== TP53I3 (Tumor protein p53 inducible protein 3), Sus scrofa [A0A4X1U010] ==

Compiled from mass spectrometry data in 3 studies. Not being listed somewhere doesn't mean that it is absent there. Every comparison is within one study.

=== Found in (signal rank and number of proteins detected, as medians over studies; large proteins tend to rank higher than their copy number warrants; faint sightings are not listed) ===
- kidney [no. 940 of 3300 (1 study)]
- pancreas [no. 4100 of 6000 (1 study)]
- pancreatic ductal organoids [no. 5500 of 8300 (1 study)]